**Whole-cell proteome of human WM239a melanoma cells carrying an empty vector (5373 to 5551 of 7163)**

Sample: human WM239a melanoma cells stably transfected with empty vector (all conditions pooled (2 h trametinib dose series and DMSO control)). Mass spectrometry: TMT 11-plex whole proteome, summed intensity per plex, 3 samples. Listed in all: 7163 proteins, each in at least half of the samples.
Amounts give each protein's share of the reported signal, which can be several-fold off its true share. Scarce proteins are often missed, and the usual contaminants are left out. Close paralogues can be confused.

| rank | symbol | name | share (ppm) | detected in |
| --- | --- | --- | --- | --- |
| 5373 | SKA1 | SKA complex subunit 1 | 3.5 | 3/3 |
| 5374 | UGCG | Ceramide glucosyltransferase | 3.5 | 3/3 |
| 5375 | JPT1 | Jupiter microtubule associated homolog 1 | 3.5 | 2/3 |
| 5376 | TMEM9B | Transmembrane protein 9B | 3.5 | 2/3 |
| 5377 | RALGPS2 | Ras-specific guanine nucleotide-releasing factor RalGPS2 | 3.5 | 3/3 |
| 5378 | ERMP1 | Endoplasmic reticulum metallopeptidase 1 | 3.5 | 3/3 |
| 5379 | CLSPN | Claspin | 3.5 | 3/3 |
| 5380 | NISCH | Nischarin | 3.5 | 3/3 |
| 5381 | RETREG3 | Reticulophagy regulator 3 | 3.5 | 3/3 |
| 5382 | PEAK1 | Inactive tyrosine-protein kinase PEAK1 | 3.5 | 3/3 |
| 5383 | KIN | DNA/RNA-binding protein KIN17 | 3.5 | 3/3 |
| 5384 | ANAPC2 | Anaphase-promoting complex subunit 2 | 3.5 | 3/3 |
| 5385 | FAM83H | Protein FAM83H | 3.5 | 3/3 |
| 5386 | ADAM15 | Disintegrin and metalloproteinase domain-containing protein 15 | 3.5 | 3/3 |
| 5387 | MMGT1 | ER membrane protein complex subunit 5 | 3.5 | 3/3 |
| 5388 | ZDHHC13 | Palmitoyltransferase ZDHHC13 | 3.5 | 3/3 |
| 5389 | GEMIN8 | Gem-associated protein 8 | 3.4 | 3/3 |
| 5390 | TTI2 | TELO2-interacting protein 2 | 3.4 | 3/3 |
| 5391 | KLF16 | Krueppel-like factor 16 | 3.4 | 3/3 |
| 5392 | CETN3 | Centrin-3 | 3.4 | 3/3 |
| 5393 | ZDHHC5 | Palmitoyltransferase ZDHHC5 | 3.4 | 3/3 |
| 5394 | DOCK6 | Dedicator of cytokinesis protein 6 | 3.4 | 2/3 |
| 5395 | ZNF330 | Zinc finger protein 330 | 3.4 | 3/3 |
| 5396 | DOCK9 | Dedicator of cytokinesis protein 9 | 3.4 | 3/3 |
| 5397 | RPP14 | Ribonuclease P protein subunit p14 | 3.4 | 3/3 |
| 5398 | PMF1 | Polyamine-modulated factor 1 | 3.4 | 3/3 |
| 5399 | TVP23B/TVP23C | Golgi apparatus membrane protein TVP23 homolog B | 3.4 | 3/3 |
| 5400 | PHC3 | Polyhomeotic-like protein 3 | 3.4 | 3/3 |
| 5401 | FLYWCH2 | FLYWCH family member 2 | 3.4 | 3/3 |
| 5402 | ABL2 | Tyrosine-protein kinase ABL2 | 3.4 | 3/3 |
| 5403 | OSBPL2 | Oxysterol-binding protein-related protein 2 | 3.4 | 3/3 |
| 5404 | NAA30 | N-alpha-acetyltransferase 30 | 3.4 | 3/3 |
| 5405 | ATP13A3 | Polyamine-transporting ATPase 13A3 | 3.4 | 3/3 |
| 5406 | GLMP | Glycosylated lysosomal membrane protein | 3.4 | 2/3 |
| 5407 | MTMR1 | Phosphatidylinositol-3-phosphate phosphatase MTMR1 | 3.4 | 3/3 |
| 5408 | GPN1 | GPN-loop GTPase 1 | 3.4 | 3/3 |
| 5409 | COA1 | Cytochrome c oxidase assembly factor 1 homolog | 3.4 | 2/3 |
| 5410 | CD22 | B-cell receptor CD22 | 3.4 | 3/3 |
| 5411 | MSMO1 | Methylsterol monooxygenase 1 | 3.4 | 3/3 |
| 5412 | SPRY2 | Protein sprouty homolog 2 | 3.4 | 3/3 |
| 5413 | VPS37C | Vacuolar protein sorting-associated protein 37C | 3.4 | 3/3 |
| 5414 | RALGAPA2 | Ral GTPase-activating protein subunit alpha-2 | 3.4 | 2/3 |
| 5415 | SNX11 | Sorting nexin-11 | 3.4 | 3/3 |
| 5416 | ALKBH5 | RNA demethylase ALKBH5 | 3.4 | 3/3 |
| 5417 | SH3GLB2 | Endophilin-B2 | 3.4 | 3/3 |
| 5418 | HOMER3 | Homer protein homolog 3 | 3.4 | 3/3 |
| 5419 | MTIF3 | Translation initiation factor IF-3, mitochondrial | 3.3 | 3/3 |
| 5420 | WDR19 | WD repeat-containing protein 19 | 3.3 | 3/3 |
| 5421 | RNF149 | E3 ubiquitin-protein ligase RNF149 | 3.3 | 3/3 |
| 5422 | FCHO2 | F-BAR domain only protein 2 | 3.3 | 3/3 |
| 5423 | TRAPPC10 | Trafficking protein particle complex subunit 10 | 3.3 | 3/3 |
| 5424 | PPP1R3D | Protein phosphatase 1 regulatory subunit 3D | 3.3 | 3/3 |
| 5425 | RASSF8 | Ras association domain-containing protein 8 | 3.3 | 2/3 |
| 5426 | STARD3 | StAR-related lipid transfer protein 3 | 3.3 | 3/3 |
| 5427 | HJURP | Holliday junction recognition protein | 3.3 | 3/3 |
| 5428 | CYP2U1 | Cytochrome P450 2U1 | 3.3 | 3/3 |
| 5429 | MTMR10 | Myotubularin-related protein 10 | 3.3 | 3/3 |
| 5430 | PRELID1 | PRELI domain-containing protein 1, mitochondrial | 3.3 | 3/3 |
| 5431 | INCENP | Inner centromere protein | 3.3 | 3/3 |
| 5432 | APOBEC3G | DNA dC->dU-editing enzyme APOBEC-3G | 3.3 | 3/3 |
| 5433 | EEF1A2 | Elongation factor 1-alpha 2 | 3.3 | 3/3 |
| 5434 | TTF1 | Transcription termination factor 1 | 3.3 | 3/3 |
| 5435 | ORC1 | Origin recognition complex subunit 1 | 3.3 | 3/3 |
| 5436 | AGGF1 | Angiogenic factor with G patch and FHA domains 1 | 3.3 | 3/3 |
| 5437 | EPM2AIP1 | EPM2A-interacting protein 1 | 3.3 | 3/3 |
| 5438 | MZT2B | Mitotic-spindle organizing protein 2B | 3.3 | 3/3 |
| 5439 | ELMO1 | Engulfment and cell motility protein 1 | 3.3 | 3/3 |
| 5440 | SPIN1 | Spindlin-1 | 3.3 | 3/3 |
| 5441 | DNMBP | Dynamin-binding protein | 3.3 | 3/3 |
| 5442 | NMRAL1 | NmrA-like family domain-containing protein 1 | 3.3 | 3/3 |
| 5443 | MX2 | Interferon-induced GTP-binding protein Mx2 | 3.3 | 3/3 |
| 5444 | DOCK4 | Dedicator of cytokinesis protein 4 | 3.3 | 3/3 |
| 5445 | NRF1 | Nuclear respiratory factor 1 | 3.3 | 3/3 |
| 5446 | KDM1B | Lysine-specific histone demethylase 2 | 3.3 | 3/3 |
| 5447 | TCP11L1 | T-complex protein 11-like protein 1 | 3.3 | 3/3 |
| 5448 | GALNS | N-acetylgalactosamine-6-sulfatase | 3.3 | 3/3 |
| 5449 | BLOC1S5 | Biogenesis of lysosome-related organelles complex 1 subunit 5 | 3.3 | 3/3 |
| 5450 | BRI3BP | BRI3-binding protein | 3.3 | 2/3 |
| 5451 | CLK1 | Dual specificity protein kinase CLK1 | 3.2 | 3/3 |
| 5452 | NEPRO | Nucleolus and neural progenitor protein | 3.2 | 3/3 |
| 5453 | ASB9 | Ankyrin repeat and SOCS box protein 9 | 3.2 | 2/3 |
| 5454 | BCL2A1 | Bcl-2-related protein A1 | 3.2 | 3/3 |
| 5455 | FADS3 | Fatty acid desaturase 3 | 3.2 | 3/3 |
| 5456 | BCL9L | B-cell CLL/lymphoma 9-like protein | 3.2 | 3/3 |
| 5457 | SNX33 | Sorting nexin-33 | 3.2 | 3/3 |
| 5458 | NR2C2AP | Nuclear receptor 2C2-associated protein | 3.2 | 3/3 |
| 5459 | NCAPH2 | Condensin-2 complex subunit H2 | 3.2 | 3/3 |
| 5460 | CELSR2 | Cadherin EGF LAG seven-pass G-type receptor 2 | 3.2 | 3/3 |
| 5461 | MMACHC | Cyanocobalamin reductase / alkylcobalamin dealkylase | 3.2 | 3/3 |
| 5462 | CRYAB | Alpha-crystallin B chain | 3.2 | 3/3 |
| 5463 | GRAMD4 | GRAM domain-containing protein 4 | 3.2 | 3/3 |
| 5464 | ZMIZ1 | Zinc finger MIZ domain-containing protein 1 | 3.2 | 3/3 |
| 5465 | RNF130 | E3 ubiquitin-protein ligase RNF130 | 3.2 | 2/3 |
| 5466 | RFX5 | DNA-binding protein RFX5 | 3.2 | 3/3 |
| 5467 | FAR2 | Fatty acyl-CoA reductase 2 | 3.2 | 3/3 |
| 5468 | ATE1 | Arginyl-tRNA--protein transferase 1 | 3.2 | 2/3 |
| 5469 | DOP1B | Protein DOP1B | 3.2 | 2/3 |
| 5470 | C14orf119 | Uncharacterized protein C14orf119 | 3.2 | 3/3 |
| 5471 | UBTD1 | Ubiquitin domain-containing protein 1 | 3.2 | 3/3 |
| 5472 | EIF4EBP1 | Eukaryotic translation initiation factor 4E-binding protein 1 | 3.2 | 2/3 |
| 5473 | MGAT4B | Alpha-1,3-mannosyl-glycoprotein 4-beta-N-acetylglucosaminyltransferase B | 3.2 | 3/3 |
| 5474 | CEP85 | Centrosomal protein of 85 kDa | 3.2 | 3/3 |
| 5475 | ABHD4 | (Lyso)-N-acylphosphatidylethanolamine lipase | 3.2 | 3/3 |
| 5476 | CUSTOS | Protein CUSTOS | 3.2 | 3/3 |
| 5477 | YIPF1 | Protein YIPF1 | 3.2 | 3/3 |
| 5478 | RNF170 | E3 ubiquitin-protein ligase RNF170 | 3.2 | 2/3 |
| 5479 | FUT8 | Alpha-(1,6)-fucosyltransferase | 3.2 | 3/3 |
| 5480 | CEP78 | Centrosomal protein of 78 kDa | 3.2 | 3/3 |
| 5481 | CHRAC1 | Chromatin accessibility complex protein 1 | 3.2 | 3/3 |
| 5482 | ZBTB7A | Zinc finger and BTB domain-containing protein 7A | 3.2 | 3/3 |
| 5483 | ATG2A | Autophagy-related protein 2 homolog A | 3.2 | 3/3 |
| 5484 | FZD7 | Frizzled-7 | 3.2 | 2/3 |
| 5485 | PLEKHG4 | Puratrophin-1 | 3.2 | 3/3 |
| 5486 | CSNK1E | Casein kinase I isoform epsilon | 3.2 | 3/3 |
| 5487 | EXOC6 | Exocyst complex component 6 | 3.1 | 3/3 |
| 5488 | PHLDA2 | Pleckstrin homology-like domain family A member 2 | 3.1 | 2/3 |
| 5489 | AFTPH | Aftiphilin | 3.1 | 3/3 |
| 5490 | AUH | Methylglutaconyl-CoA hydratase, mitochondrial | 3.1 | 3/3 |
| 5491 | TMLHE | Trimethyllysine dioxygenase, mitochondrial | 3.1 | 3/3 |
| 5492 | HUS1 | Checkpoint protein HUS1 | 3.1 | 3/3 |
| 5493 | MED10 | Mediator of RNA polymerase II transcription subunit 10 | 3.1 | 3/3 |
| 5494 | STX2 | Syntaxin-2 | 3.1 | 2/3 |
| 5495 | PFKFB4 | 6-phosphofructo-2-kinase/fructose-2,6-bisphosphatase 4 | 3.1 | 3/3 |
| 5496 | SNX29 | Sorting nexin-29 | 3.1 | 3/3 |
| 5497 | SDHAF3 | Succinate dehydrogenase assembly factor 3, mitochondrial | 3.1 | 3/3 |
| 5498 | MAP4K3 | Mitogen-activated protein kinase kinase kinase kinase 3 | 3.1 | 3/3 |
| 5499 | AKAP13 | A-kinase anchor protein 13 | 3.1 | 3/3 |
| 5500 | NAT1 | Arylamine N-acetyltransferase 1 | 3.1 | 3/3 |
| 5501 | FHL1 | Four and a half LIM domains protein 1 | 3.1 | 3/3 |
| 5502 | SKA3 | Spindle and kinetochore-associated protein 3 | 3.1 | 3/3 |
| 5503 | PISD | Phosphatidylserine decarboxylase proenzyme, mitochondrial | 3.1 | 3/3 |
| 5504 | NSL1 | Kinetochore-associated protein NSL1 homolog | 3.1 | 3/3 |
| 5505 | COX19 | Cytochrome c oxidase assembly protein COX19 | 3.1 | 3/3 |
| 5506 | R3HDM1 | R3H domain-containing protein 1 | 3.1 | 3/3 |
| 5507 | MINK1 | Misshapen-like kinase 1 | 3.1 | 3/3 |
| 5508 | PIK3R2 | Phosphatidylinositol 3-kinase regulatory subunit beta | 3.1 | 3/3 |
| 5509 | LRIF1 | Ligand-dependent nuclear receptor-interacting factor 1 | 3.1 | 3/3 |
| 5510 | ZFC3H1 | Zinc finger C3H1 domain-containing protein | 3.1 | 3/3 |
| 5511 | ZNF143/ZNF76 | Zinc finger protein 143 | 3.1 | 3/3 |
| 5512 | ANKH | Mineralization regulator ANKH | 3.1 | 3/3 |
| 5513 | PLD1 | Phospholipase D1 | 3.1 | 3/3 |
| 5514 | TARBP1 | tRNA (guanosine(18)-2'-O)-methyltransferase TARBP1 | 3.1 | 3/3 |
| 5515 | PIAS2 | E3 SUMO-protein ligase PIAS2 | 3.1 | 3/3 |
| 5516 | RNF220 | E3 ubiquitin-protein ligase RNF220 | 3.1 | 3/3 |
| 5517 | CRACD | Capping protein-inhibiting regulator of actin dynamics | 3.1 | 3/3 |
| 5518 | NUDT16L1 | Tudor-interacting repair regulator protein | 3 | 2/3 |
| 5519 | LATS1 | Serine/threonine-protein kinase LATS1 | 3 | 3/3 |
| 5520 | CTBS | Di-N-acetylchitobiase | 3 | 3/3 |
| 5521 | CMTM3 | CKLF-like MARVEL transmembrane domain-containing protein 3 | 3 | 3/3 |
| 5522 | RBM7 | RNA-binding protein 7 | 3 | 3/3 |
| 5523 | UBL7 | Ubiquitin-like protein 7 | 3 | 3/3 |
| 5524 | RASA2 | Ras GTPase-activating protein 2 | 3 | 3/3 |
| 5525 | RBM15B | Putative RNA-binding protein 15B | 3 | 3/3 |
| 5526 | ALG13 | UDP-N-acetylglucosamine transferase subunit ALG13 | 3 | 3/3 |
| 5527 | GTPBP3 | 5-taurinomethyluridine-[tRNA] synthase subunit GTPB3, mitochondrial | 3 | 3/3 |
| 5528 | SEPTIN6 | Septin-6 | 3 | 3/3 |
| 5529 | LMBRD2 | G-protein coupled receptor-associated protein LMBRD2 | 3 | 3/3 |
| 5530 | TMEM135 | Transmembrane protein 135 | 3 | 3/3 |
| 5531 | ITFG1 | T-cell immunomodulatory protein | 3 | 3/3 |
| 5532 | FEM1A | Protein fem-1 homolog A | 3 | 2/3 |
| 5533 | EPB41 | Protein 4.1 | 3 | 3/3 |
| 5534 | TAF9B | Transcription initiation factor TFIID subunit 9B | 3 | 3/3 |
| 5535 | MFAP3L | Microfibrillar-associated protein 3-like | 3 | 2/3 |
| 5536 | ITPKB | Inositol-trisphosphate 3-kinase B | 3 | 3/3 |
| 5537 | CHKA | Choline kinase alpha | 3 | 3/3 |
| 5538 | STXBP4 | Syntaxin-binding protein 4 | 3 | 3/3 |
| 5539 | MYADM | Myeloid-associated differentiation marker | 3 | 2/3 |
| 5540 | PDSS2 | All trans-polyprenyl-diphosphate synthase PDSS2 | 3 | 3/3 |
| 5541 | DAAM1 | Disheveled-associated activator of morphogenesis 1 | 3 | 3/3 |
| 5542 | TMEM38B | Trimeric intracellular cation channel type B | 3 | 3/3 |
| 5543 | HDAC7 | Histone deacetylase 7 | 3 | 2/3 |
| 5544 | DGKA | Diacylglycerol kinase alpha | 3 | 3/3 |
| 5545 | PYROXD1 | Pyridine nucleotide-disulfide oxidoreductase domain-containing protein 1 | 3 | 3/3 |
| 5546 | TBC1D20 | TBC1 domain family member 20 | 2.9 | 3/3 |
| 5547 | FAM32A | Protein FAM32A | 2.9 | 3/3 |
| 5548 | MTNAP1 | Mitochondrial nucleoid-associated protein 1 | 2.9 | 3/3 |
| 5549 | MTFP1 | Mitochondrial fission process protein 1 | 2.9 | 3/3 |
| 5550 | BLTP3B | Bridge-like lipid transfer protein family member 3B | 2.9 | 3/3 |
| 5551 | DCAF16 | DDB1- and CUL4-associated factor 16 | 2.9 | 3/3 |